Lysosomal cobalamin transport escort protein LMBD1 (Lmbrd1), Rattus norvegicus [Q6AZ61]

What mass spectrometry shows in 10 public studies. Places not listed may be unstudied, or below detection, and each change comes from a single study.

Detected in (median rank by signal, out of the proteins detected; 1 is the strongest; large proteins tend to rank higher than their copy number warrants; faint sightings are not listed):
- INS-1E cells	rank 4100 of 10000 (1 study)
- spinal cord	rank 3100 of 5700 (2 studies, 2700 to 3500)
- cultured neuronal cells	rank 3600 of 6300 (1 study)
- INS-1 cells	rank 3300 of 5000 (1 study)
- NR8383 cells	rank 4000 of 6000 (1 study)
- bone marrow mesenchymal stromal cells	rank 4500 of 7300 (1 study)
- hippocampus	rank 4900 of 8500 (2 studies, 4000 to 5800)

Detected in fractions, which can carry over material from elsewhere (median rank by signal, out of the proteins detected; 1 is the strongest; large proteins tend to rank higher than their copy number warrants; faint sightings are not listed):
- INS-1E cells, membranes	rank 2500 of 9300 (1 study)

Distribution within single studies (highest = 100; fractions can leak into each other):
- microvascular fragment spheroids 100, angiotumoroids 93, tumor cell spheroids 26
- fractions of INS-1E cells: membranes 100, whole 50, nucleus 25, cytoplasm 7

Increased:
- angiotumoroid (tumor cells plus microvascular fragments) vs tumor cell spheroid — angiotumoroids of primary rat breast tumor cells co-cultured with adipose-derived microvascular fragments in low-attachment culture vs spheroids of primary rat breast tumor cells grown in low-attachment culture — 3.6× (n=4)

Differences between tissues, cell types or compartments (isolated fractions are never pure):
- cytoplasm vs total lysate — Rattus norvegicus INS-1E cells — 10× lower (n=3)
- membrane fraction vs total lysate — Rattus norvegicus INS-1E cells — 1.6× higher (n=3)
- nucleus vs total lysate — Rattus norvegicus INS-1E cells — 2.1× lower (n=3)